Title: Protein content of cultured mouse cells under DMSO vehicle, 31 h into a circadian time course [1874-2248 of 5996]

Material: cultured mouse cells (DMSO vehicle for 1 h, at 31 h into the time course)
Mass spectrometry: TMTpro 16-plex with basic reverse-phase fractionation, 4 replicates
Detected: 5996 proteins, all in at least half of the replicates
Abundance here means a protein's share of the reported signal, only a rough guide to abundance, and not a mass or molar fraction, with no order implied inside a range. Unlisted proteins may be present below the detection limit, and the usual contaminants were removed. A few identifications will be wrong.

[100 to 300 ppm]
Aacs
Abcb7
Abhd14b
Abhd16a
Abi1
Acap2
Acbd5
Acox1
Adpgk
Adprh
Ahsa1
Ak5
Akap1
Akt1
Aldh1a7
Aldh1l2
Apeh
Apex1
App
Arf3
Arl8a
Armc6
Arpp19
Arsk
Atad3a
Atg7
Atox1
Atp6v0a1
Axl
Bag1
Bag2
Bcam
Bcar1
Bcr
Borcs5
Bst2
Capza2
Casp3
Cbx1
Ccnk
Cd1d1
Cd55
Cd63
Cdc27
Cdh2
Cdk11b
Cdk9
Cdkn1b
Cdon
Cemip2
Chchd6
Chmp1a
Chordc1
Ckb
Cmpk1
Cnot3
Cog3
Cops5
Copz2
Cox5a
Cox6c
Cox7a2
Crat
Creb1
Csnk1a1
Csnk2a1
Cstf2
Ctr9
Ctsh
Cxcl12
Cybc1
Cyp1b1
Dbi
Dbt
Ddx23
Denr
Dhrs7
Dido1
Dnajc2
Dnajc7
Dnajc8
Dock5
Drg1
Drg2
Dtd2
Echdc1
Edem3
Eefsec
Efnb2
Eif2d
Eif3f
Elac2
Emc4
Emc8
Epn2
Fads2
Faf1
Fam107b
Fbxl20
Fdxr
Fer
Fnbp1
Gatad2a
Gclm
Get3
Gga2
Ggps1
Glipr2
Glrx
Gltp
Gna11
Gne
Golm1
Gosr2
Gpaa1
Gpx8
Grb2
Gsta4
Gtf2f1
Hacd3
Hars2
Hectd1
Hexim1
Hmbs
Hmox1
Hnrnph2
Hpcal1
Hs1bp3
Hspa12a
Hspb8
Ifit3
Igbp1
Igf2bp3
Il6st
Ipo11
Kdelr1
Kgd4
Kif13b
Kif2a
Kifbp
Kpna4
Lactb2
Larp4b
Lemd3
Lman2
Lnpk
Lsm6
Ltn1
Lxn
Lztfl1
Man1a2
Map2k4
Map4k5
Mapre2
Mcm5
Mcm7
Mcoln1
Mdn1
Metap1
Mettl16
Mios
Mms19
Mospd2
Mphosph10
Mras
Mrps31
Mrps35
Mrps7
Mtx1
Mtx2
Myef2
Myrf
Naa25
Nasp
Ncbp2
Nck1
Ndufb10
Ndufb5
Ndufs8
Ndufv1
Nelfb
Nenf
Neo1
Nherf2
Nhp2
Nipsnap3b
Nmi
Npc2
Npepl1
Nqo2
Nrbp1
Nt5c
Nt5e
Nudcd1
Nudcd3
Nudt21
Nudt5
Nudt9
Nup50
Nup88
Os9
Osbpl8
Osbpl9
P3h4
Pafah1b3
Papss2
Pcbp2
Pcmt1
Pdia5
Pdxk
Pelp1
Pex14
Pex5
Pgam5
Pgap1
Pgghg
Pgm3
Pgp
Phip
Phlda3
Pik3c2a
Pip4k2c
Pir
Pkd2
Plaur
Plpbp
Pmm2
Pnpt1
Poglut2
Poglut3
Ppat
Ppic
Ppm1b
Ppp1cb
Ppp1r18
Ppp1r21
Ppp1r7
Ppp6c
Prdx3
Prelp
Prp4k
Prpf38b
Psmb4
Psmg1
Ptpn9
Ptpra
Q8C3W1 (Uncharacterized protein C1orf198 homolog)
Qsox2
Rab11fip5
Rab3gap1
Rab5b
Rab8b
Rab9a
Rabep1
Rabl6
Ranbp1
Rasa1
Rbm12
Rbm8a
Rbp1
Rbpms
Rcc1
Reps1
Retreg2
Ripk1
Ripk2
Rnf40
RO60
Rpa1
Rpl22l1
Rpl8
Rps14
Rps21
Rps27
Rps28
Rsf1
Rufy1
Rwdd4
Saraf
Sart1
Sbf1
Scamp3
Scyl2
Sec13
Sema3c
Sf1
Sh3bgrl
Sh3glb2
Slc12a4
Slc1a5
Slc2a1
Smap
Smc2
Smc4
Smpd4
Snrnp40
Snrpd3
Snrpn
Snx4
Spart
Spin1
Srpra
Stag2
Sting1
Stk3
Ston1
Stx2
Stx5
Stx7
Stxbp1
Sumo1
Syne1
Synj1
Taok1
Tap1
Tbc1d5
Tbc1d8b
Tbl2
Tdrd3
Tfam
Tgfb2
Thbd
Thoc3
Thumpd3
Timm10
Tinagl1
Tm9sf4
Tmed4
Tmem168
Tmem205
Tmem38b
Tmt1a
Tnrc6b
Tns3
Tom1
Trim56
Triobp
Trmt6
Trnt1
Tspan31
Tubgcp4
Tulp3
Tut4
Txndc12
Txnrd2
Ube2j1
Ube2k
Ube4b
Ubl4a
Ubr2
Uchl3
Upk1b
Usp39
Usp4
Vcpip1
Vipas39
Vnn1
Vps26b
Vps36
Vps4b
Vps51
Vps53
Wdr18
Wdr45b
Wdr46
Wdr5
Wdr82
Wwc2
Xpo7
Yme1l1
Ythdf3
Zbed5
Zfpl1
Zfyve16
Znf330